## Felis catus SLC12A2 Solute carrier family 12 member 2

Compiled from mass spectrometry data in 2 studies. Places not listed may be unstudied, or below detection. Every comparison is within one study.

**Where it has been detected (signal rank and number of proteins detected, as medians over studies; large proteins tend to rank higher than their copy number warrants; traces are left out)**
- renal cortex; rank 1300 of 2600 (1 study)
- renal medulla; rank 1600 of 2400 (1 study)
- oocytes; rank 1800 of 3200 (1 study)